## DHX15 – ATP-dependent RNA helicase DHX15, Homo sapiens (entries 1 to 287 of 1150)

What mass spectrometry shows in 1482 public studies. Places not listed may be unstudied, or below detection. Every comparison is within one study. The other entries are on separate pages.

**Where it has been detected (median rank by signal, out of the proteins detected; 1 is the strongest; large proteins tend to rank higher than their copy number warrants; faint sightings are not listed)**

  Hep3B2.1-7 cells	rank 83 of 6600 (1 study)
  D283 Med cells	rank 100 of 9600 (1 study)
  T2 cells	rank 75 of 4700 (1 study)
  LS180 cells	rank 160 of 11000 (1 study)
  SNU-C5 cells (Homo sapiens with Escherichia coli)	rank 160 of 9100 (1 study)
  cervical squamous cell carcinoma cells	rank 140 of 6300 (1 study)
  low-grade serous ovarian cancer cells	rank 99 of 3400 (1 study)
  MEL202 R625G-DEG cells	rank 150 of 7900 (1 study)
  LM2 cells	rank 150 of 7400 (1 study)
  urothelial tumoroids	rank 110 of 3800 (1 study)
  OMM2.3 cells	rank 110 of 3300 (1 study)
  SNU-C5 cells	rank 160 of 8000 (1 study)
  acute myeloid leukemia cells	rank 120 of 4300 (1 study)
  MOLT-4 cells	rank 140 of 5600 (2 studies, 82 to 200)
  NCI-H1568 cells	rank 160 of 7200 (1 study)
  KBM-7 cells	rank 170 of 7500 (1 study)
  osteosarcoma cells	rank 160 of 7100 (1 study)
  SU.86.86 cells	rank 180 of 7900 (1 study)
  A549 cells (Homo sapiens with Simian adenovirus Y25 with Severe acute respiratory syndrome coronavirus 2)	rank 160 of 6400 (1 study)
  medulloblastoma tumor	rank 180 of 8300 (1 study)
  SaOS-2 cells	rank 150 of 5400 (2 studies, 120 to 180)
  A549 cells (Homo sapiens with Human adenovirus C serotype 5)	rank 150 of 5600 (1 study)
  1321N1 cells	rank 210 of 11000 (1 study)
  1BR3-hTERT cells	rank 180 of 7400 (1 study)
  iPSC-derived neuronal cells	rank 180 of 7600 (1 study)
  WaGa cells (Homo sapiens with Merkel cell polyomavirus)	rank 130 of 4200 (1 study)
  293T cells (Homo sapiens with Severe acute respiratory syndrome coronavirus 2)	rank 180 of 7600 (1 study)
  BPH1 cells	rank 84 of 1600 (1 study)
  urothelial tumor cells	rank 130 of 3700 (1 study)
  TEX cells	rank 180 of 6800 (1 study)
  Ewing sarcoma xenograft tumors (Homo sapiens with Mus musculus)	rank 160 of 5600 (1 study)
  HEK293A cells	rank 140 of 4400 (1 study)
  medulloblastoma	rank 190 of 7700 (2 studies, 170 to 210)
  HFFF2 cells (Homo sapiens with Human betaherpesvirus 5)	rank 190 of 6800 (1 study)
  fibroblasts (Homo sapiens with Human betaherpesvirus 5)	rank 190 of 6900 (1 study)
  C-28/I2 cells	rank 140 of 3800 (1 study)
  SNU-423 cells	rank 190 of 6600 (1 study)
  SK-N-BE(2) cells (Homo sapiens with Human alphaherpesvirus 3)	rank 180 of 5600 (1 study)
  NALM-6 cells	rank 210 of 8100 (1 study)
  Flp-In T-REx 293 cells	rank 220 of 8300 (1 study)
  embryoid bodies	rank 200 of 7200 (1 study)
  embryonic stem cells	rank 200 of 7100 (6 studies, 76 to 530)
  cultured cancer cells	rank 230 of 8300 (1 study)
  iPSC-derived cardiac cells	rank 210 of 6800 (1 study)
  renal proximal tubular epithelial cells	rank 220 of 7500 (1 study)
  PeTa cells	rank 150 of 3700 (1 study)
  GP2d cells	rank 200 of 6200 (1 study)
  renal proximal tubular epithelial cells (Homo sapiens with BK polyomavirus)	rank 220 of 7500 (1 study)
  SK-MEL-28 cells	rank 220 of 7000 (2 studies, 200 to 230)
  KYSE-270 cells	rank 230 of 8300 (1 study)
  ventricular zone	rank 130 of 2600 (1 study)
  cortical plate	rank 130 of 2600 (1 study)
  Burkitt lymphoma tumor	rank 180 of 4900 (1 study)
  GAMG cells	rank 220 of 7000 (2 studies, 180 to 270)
  RKO cells	rank 200 of 5200 (9 studies, middle half 190 to 220)
  SF188 cells	rank 140 of 2800 (1 study)
  BxPC-3 cells	rank 160 of 3300 (3 studies, 160 to 540)
  MCF7 and T47D cells	rank 240 of 7400 (1 study)
  B-ALL cells	rank 120 of 1800 (1 study)
  urothelial cells (Homo sapiens with BK polyomavirus)	rank 240 of 7500 (1 study)
  A673 cells	rank 220 of 5900 (2 studies, 140 to 290)
  Merkel cell carcinoma xenograft tumor (Homo sapiens with Mus musculus)	rank 290 of 11000 (1 study)
  Huh7 cells (Homo sapiens with SARS coronavirus)	rank 230 of 6500 (1 study)
  U1 cells (Homo sapiens with Human immunodeficiency virus 1)	rank 230 of 6400 (1 study)
  Ewing sarcoma cells	rank 250 of 7300 (1 study)
  HAP1 cells	rank 240 of 7100 (11 studies, middle half 210 to 370)
  iPSC-derived podocytes	rank 170 of 3400 (1 study)
  iPS cells	rank 170 of 3400 (5 studies, 130 to 560)
  Panc 10.05 cells	rank 220 of 5500 (1 study)
  TIG-3 cells	rank 250 of 6700 (1 study)
  urothelial cells	rank 260 of 7500 (1 study)
  293T cells	rank 220 of 5400 (2 studies, 190 to 260)
  naive pluripotent stem cells	rank 200 of 4300 (1 study)
  pancreatic neuroendocrine neoplasm	rank 270 of 7000 (1 study)
  induced pluripotent stem cells	rank 270 of 7000 (20 studies, middle half 170 to 380)
  tumor pericytes	rank 240 of 5600 (1 study)
  KM12 cells	rank 240 of 5500 (2 studies, 230 to 240)
  iPSC-derived neural cells	rank 290 of 8300 (1 study)
  bone marrow mesenchymal stem cells	rank 240 of 5500 (2 studies, 45 to 440)
  Calu-3 cells (Homo sapiens with Severe acute respiratory syndrome coronavirus 2)	rank 280 of 7400 (4 studies, 180 to 570)
  HEK293T cells (Homo sapiens with Severe acute respiratory syndrome coronavirus 2)	rank 240 of 5200 (1 study)
  DKFZ-BT66 cells	rank 250 of 5700 (1 study)
  SKM-1 cells	rank 260 of 6000 (1 study)
  ovarian clear cell carcinoma cells	rank 260 of 6100 (1 study)
  pluripotent stem cells	rank 250 of 5600 (1 study)
  WM239A cells	rank 280 of 7200 (1 study)
  HCCLM3 cells	rank 260 of 5800 (1 study)
  nasal mucosa	rank 210 of 4000 (1 study)
  giant cell tumor of bone cells	rank 280 of 7000 (1 study)
  MDA-MB-468 cells	rank 250 of 5600 (5 studies, 140 to 340)
  tumor	rank 270 of 6200 (1 study)
  lymphoblastoid cells	rank 210 of 3600 (2 studies, 190 to 230)
  naive T cells	rank 260 of 5400 (1 study)
  Huh7 cells (Homo sapiens with MERS coronavirus)	rank 290 of 6900 (1 study)
  PL-21 cells	rank 270 of 5700 (1 study)
  SCC13 cells	rank 230 of 4400 (1 study)
  JeKo-1 cells	rank 260 of 5500 (1 study)
  pancreatic cancer cells	rank 280 of 6300 (3 studies, 190 to 490)
  RH36 cells	rank 230 of 4300 (1 study)
  OECM-1 cells	rank 290 of 6700 (1 study)
  CHP-212 cells	rank 160 of 1900 (1 study)
  N/TERT-1 keratinocytes	rank 300 of 6900 (1 study)
  EOL-1 cells	rank 280 of 5900 (1 study)
  LNCaP-abl cells	rank 160 of 1900 (1 study)
  TT cells	rank 330 of 8100 (1 study)
  A549-hACE2 cells (Homo sapiens with Severe acute respiratory syndrome coronavirus 2)	rank 300 of 6700 (1 study)
  peripheral blood AML blasts	rank 280 of 5500 (1 study)
  fibroblasts (Homo sapiens with Murine respirovirus)	rank 320 of 7300 (1 study)
  A549 cells (Homo sapiens with Influenza A virus)	rank 310 of 7100 (4 studies, 230 to 370)
  MDA-MB-231-LM2 cells	rank 280 of 5600 (1 study)
  HL-60 cells	rank 250 of 4600 (6 studies, 120 to 370)
  peripheral blood leukemia cells	rank 280 of 5600 (3 studies, 250 to 330)
  thymus	rank 210 of 3100 (1 study)
  MM6 cells	rank 300 of 5900 (1 study)
  UPMD2 cells	rank 220 of 3200 (1 study)
  RD cells (Homo sapiens with Enterovirus A71)	rank 200 of 2600 (1 study)
  H4 cells	rank 280 of 5100 (1 study)
  NT2-D1 cells	rank 270 of 4800 (1 study)
  memory T cells	rank 290 of 5500 (1 study)
  peripheral blood leukocytes	rank 250 of 4100 (1 study)
  NCI-H929 cells	rank 360 of 8500 (1 study)
  P12-ICHIKAWA cells	rank 230 of 3300 (1 study)
  A549-hACE2 cells	rank 320 of 6700 (1 study)
  GSC456 glioblastoma stem cells	rank 340 of 7000 (1 study)
  MDA-MB-435 cells	rank 180 of 2000 (1 study)
  T-ALL cells	rank 280 of 4800 (2 studies, 180 to 380)
  KARPAS-45 cells	rank 240 of 3400 (1 study)
  JJN-3 cells	rank 370 of 8400 (1 study)
  Caco-2 cells (Homo sapiens with Severe acute respiratory syndrome coronavirus 2)	rank 290 of 5100 (4 studies, 190 to 330)
  U937 cells	rank 300 of 5400 (6 studies, 220 to 510)
  PLB-985 cells	rank 310 of 5900 (1 study)
  H9 embryonic stem cells	rank 280 of 4600 (1 study)
  LM3 cells	rank 300 of 5300 (1 study)
  OCI-Ly1 cells	rank 370 of 7900 (1 study)
  A375 cells	rank 310 of 5600 (16 studies, middle half 230 to 390)
  HEL92.1.7 cells	rank 320 of 5800 (1 study)
  BLM cells	rank 370 of 7700 (1 study)
  NCI-H660 cells	rank 400 of 9500 (1 study)
  SH-SY5Y cells	rank 350 of 7100 (16 studies, middle half 250 to 530)
  OCI-AML5 cells	rank 320 of 5900 (1 study)
  SK-N-BE(2) cells	rank 340 of 6600 (2 studies, 180 to 500)
  LS1034 cells	rank 370 of 7900 (1 study)
  Calu-3 cells	rank 360 of 7400 (2 studies, 160 to 570)
  MO3.13 cells	rank 180 of 1800 (4 studies, 140 to 980)
  HPB-ALL cells	rank 240 of 3200 (1 study)
  MOLT-16 cells	rank 250 of 3400 (1 study)
  THP-1 cells (Homo sapiens with Semliki Forest virus)	rank 300 of 4900 (1 study)
  cerebral organoids	rank 320 of 5400 (9 studies, middle half 240 to 500)
  BT-549 cells	rank 330 of 5900 (4 studies, 200 to 1000)
  KG-1a cells	rank 340 of 6000 (1 study)
  CD4+CCR6+ T cells	rank 310 of 5000 (1 study)
  stem cell-derived cerebral organoids	rank 330 of 5600 (1 study)
  LUHMES cells	rank 300 of 4700 (2 studies, 210 to 390)
  ML-2 cells	rank 340 of 5800 (1 study)
  Mono-Mac-6 cells	rank 340 of 6000 (1 study)
  LOUCY cells	rank 270 of 3600 (1 study)
  CCRF-CEM cells	rank 270 of 3600 (1 study)
  VM-Cub-1 cells	rank 220 of 2400 (1 study)
  SCaBER cells	rank 330 of 5400 (1 study)
  DKFZ-BT40 cells	rank 340 of 5600 (1 study)
  THP-1 macrophages (Homo sapiens with Vaccinia virus)	rank 380 of 7200 (1 study)
  92-1 cells	rank 240 of 2900 (1 study)
  N/TERT keratinocytes	rank 310 of 4700 (1 study)
  RC-K8 cells	rank 400 of 7800 (1 study)
  glioblastoma stem cells	rank 250 of 2900 (2 studies, 180 to 310)
  gastric cancer cell lines	rank 390 of 7500 (1 study)
  HCT116 cells	rank 320 of 5100 (34 studies, middle half 260 to 420)
  A549 cells (Homo sapiens with Influenza B virus)	rank 330 of 5300 (1 study)
  ME-1 cells	rank 350 of 5800 (1 study)
  SET-2 cells	rank 350 of 5900 (1 study)
  HepAD38 cells	rank 300 of 4400 (1 study)
  KM12L4a cells	rank 340 of 5600 (1 study)
  Hs 578T cells	rank 350 of 5600 (2 studies, 330 to 360)
  iPSC-derived endothelial cells	rank 380 of 6700 (1 study)
  HSB-2 cells	rank 270 of 3300 (1 study)
  trophectoderm-like cells	rank 430 of 8600 (1 study)
  MelJuSo cells	rank 330 of 5000 (2 studies, 260 to 390)
  LS174T cells	rank 320 of 4700 (2 studies, 270 to 370)
  BT-474 cells	rank 360 of 5800 (4 studies, 220 to 620)
  RD cells	rank 410 of 7700 (2 studies, 240 to 570)
  COR-L24 cells	rank 430 of 8500 (1 study)
  A375R cells	rank 350 of 5600 (1 study)
  SW480 cells	rank 380 of 6500 (9 studies, middle half 300 to 650)
  differentiated neural progenitor cells	rank 360 of 5900 (1 study)
  CD34+ hematopoietic stem/progenitor cells	rank 390 of 7000 (1 study)
  SK-MEL-147 cells	rank 420 of 8000 (1 study)
  Jurkat cells	rank 360 of 5900 (18 studies, middle half 230 to 440)
  PNT1A cells	rank 340 of 5300 (1 study)
  NB1 cells	rank 430 of 8300 (2 studies, 160 to 700)
  diffuse intrinsic pontine glioma cells	rank 240 of 2600 (1 study)
  AML blasts	rank 360 of 5800 (2 studies, 330 to 390)
  NB4 cells	rank 330 of 4900 (2 studies, 290 to 380)
  CD8+ CAR-T cells	rank 380 of 6400 (1 study)
  intestinal epithelial cell monolayers	rank 350 of 5500 (1 study)
  HD-MB03 cells	rank 320 of 4300 (2 studies, 220 to 410)
  CHLA-266 cells	rank 250 of 2700 (1 study)
  HFFF-TERT fibroblasts (Homo sapiens with Human betaherpesvirus 5)	rank 400 of 7000 (2 studies, 390 to 410)
  ALL-SIL cells	rank 280 of 3300 (1 study)
  neural progenitor cells	rank 360 of 5700 (5 studies, 330 to 430)
  SW1463 cells	rank 450 of 8600 (1 study)
  1411H cells	rank 220 of 2100 (1 study)
  double-positive cells	rank 370 of 5800 (1 study)
  pancreatic duct-like organoids	rank 350 of 5200 (2 studies, 310 to 390)
  SK-MEL-2 cells	rank 390 of 6600 (1 study)
  Flp-In 293 cells	rank 420 of 7700 (1 study)
  hESC-derived organoids	rank 410 of 7200 (1 study)
  astrocytes (Homo sapiens with Human immunodeficiency virus 1 with Severe acute respiratory syndrome coronavirus 2)	rank 360 of 5600 (1 study)
  HFFF-TERT fibroblasts (Homo sapiens with Vaccinia virus)	rank 410 of 6900 (2 studies, 370 to 440)
  lentoid bodies	rank 460 of 8700 (1 study)
  KM12C cells	rank 410 of 6800 (1 study)
  SD-1 cells	rank 370 of 5700 (1 study)
  T-REx-293 cells	rank 420 of 7100 (2 studies, 310 to 520)
  UT-7 cells	rank 380 of 5900 (1 study)
  neurons	rank 380 of 5800 (1 study)
  glioma stem cells	rank 420 of 7000 (3 studies, 260 to 610)
  enteroids	rank 400 of 6300 (1 study)
  HaCaT cells (Homo sapiens with Human alphaherpesvirus 1)	rank 380 of 5800 (1 study)
  LNCaP AI cells	rank 410 of 6700 (1 study)
  HFFF-TERT fibroblasts	rank 420 of 6900 (2 studies, 410 to 430)
  HBLAK cells	rank 250 of 2400 (1 study)
  iPSC-derived retinal pigment epithelium	rank 440 of 7600 (1 study)
  Huh7 cells	rank 410 of 6500 (14 studies, middle half 260 to 480)
  SIG-M5 cells	rank 390 of 5800 (1 study)
  CD4+ T cells	rank 370 of 5200 (4 studies, 270 to 590)
  iPSC-derived cardioids	rank 350 of 4600 (1 study)
  SUM159PT cells	rank 380 of 5600 (6 studies, 290 to 600)
  OCI-AML2 cells	rank 380 of 5200 (2 studies, 350 to 400)
  MDA-MB-231 cells	rank 330 of 4200 (39 studies, middle half 240 to 500)
  QBI-293 cells	rank 430 of 7000 (1 study)
  Kasumi-1 cells	rank 350 of 4500 (3 studies, 340 to 360)
  HMC3 cells	rank 470 of 8100 (2 studies, 360 to 580)
  brain microvascular endothelial cells	rank 370 of 4900 (5 studies, 320 to 440)
  SUIT-2.028 cells	rank 220 of 1700 (1 study)
  OV231 cells	rank 450 of 7200 (1 study)
  iPSC-derived astrocytes (Homo sapiens with JC polyomavirus)	rank 460 of 7600 (1 study)
  endothelial cells	rank 350 of 4300 (1 study)
  iPSC-derived cardiomyocyte differentiation culture	rank 350 of 4400 (1 study)
  H292 cells	rank 220 of 1700 (1 study)
  cancer cell lines	rank 450 of 6900 (2 studies, 230 to 660)
  2102Ep cells	rank 300 of 3200 (1 study)
  UM-UC-3 cells	rank 350 of 4100 (2 studies, 310 to 380)
  Patu-T cells	rank 280 of 2800 (1 study)
  KM12SM cells	rank 440 of 6700 (1 study)
  HSMM-C3 cells	rank 350 of 4100 (1 study)
  PC-3 and PC-3M cells	rank 280 of 2600 (1 study)
  DLD-1 cells	rank 340 of 3800 (9 studies, middle half 230 to 640)
  Huh1 cells	rank 420 of 5900 (2 studies, 260 to 580)
  HFF-1 cells (Homo sapiens with Human betaherpesvirus 5)	rank 390 of 5100 (1 study)
  SW1710 cells	rank 280 of 2500 (1 study)
  MKL-1 cells (Homo sapiens with Merkel cell polyomavirus)	rank 340 of 3900 (1 study)
  HEK293 cells	rank 400 of 5200 (53 studies, middle half 300 to 490)
  trophoblast stem cells	rank 400 of 5200 (2 studies, 290 to 500)
  OV81.2 cells	rank 470 of 7200 (1 study)
  SiHa cells (Homo sapiens with Human papillomavirus type 16)	rank 350 of 3900 (1 study)
  CD4+ CAR-T cells	rank 400 of 5100 (1 study)
  cortical organoids	rank 390 of 4800 (5 studies, 140 to 580)
  AC16 cells (Homo sapiens with Severe acute respiratory syndrome coronavirus 2)	rank 370 of 4400 (1 study)
  neuroblastoma cells	rank 290 of 2700 (2 studies, 130 to 450)
  SW620 cells	rank 400 of 5000 (6 studies, 180 to 560)
  proximal tubular epithelial cells	rank 450 of 6400 (1 study)
  PSN1 cells	rank 540 of 8900 (1 study)
  astrocytes (Homo sapiens with Severe acute respiratory syndrome coronavirus 2)	rank 420 of 5600 (1 study)
  HEK293 Flp-In cells	rank 520 of 8400 (1 study)
  colorectal cancer organoids	rank 390 of 4600 (4 studies, 260 to 610)
  MOLM-13 cells	rank 400 of 4800 (4 studies, 260 to 660)
  HFFF2 cells	rank 470 of 6700 (1 study)
  Ramos cells	rank 380 of 4500 (5 studies, 180 to 480)
  U2OS cells	rank 400 of 4800 (20 studies, middle half 310 to 530)
  bladder cancer cell lines	rank 400 of 4900 (1 study)
  patient-derived glioblastoma cells	rank 370 of 4100 (1 study)
  A431/CCKBR cells	rank 340 of 3500 (1 study)
  ECRF24 cells	rank 330 of 3300 (1 study)
  OCI-AML3 cells	rank 380 of 4300 (3 studies, 330 to 410)
  MRC-5 cells (Homo sapiens with Simian adenovirus Y25 with Severe acute respiratory syndrome coronavirus 2)	rank 440 of 5900 (1 study)
  HFFF-TERT fibroblasts (Homo sapiens with human cytomegalovirus)	rank 440 of 5800 (1 study)
  MFM223 and MDA-MB-231 cells	rank 480 of 6900 (1 study)
  A549 cells	rank 460 of 6200 (29 studies, middle half 310 to 640)
  H1299 cells	rank 500 of 7300 (3 studies, 420 to 600)
  Huh7 cells (Homo sapiens with Severe acute respiratory syndrome coronavirus 2)	rank 450 of 5900 (2 studies, 140 to 750)
  RS4;11 cells	rank 450 of 5800 (1 study)
  HEK293T cells	rank 390 of 4500 (49 studies, middle half 250 to 560)
  NT2 cells	rank 460 of 6100 (2 studies, 440 to 480)
  NCI-H1650 cells	rank 340 of 3300 (1 study)
  U251 cells	rank 430 of 5400 (3 studies, 250 to 520)
  retinal pigment epithelium	rank 500 of 7100 (1 study)
  NCI-H1975 cells	rank 440 of 5500 (2 studies, 370 to 500)
  pluripotent stem cell-derived neurons	rank 380 of 4100 (1 study)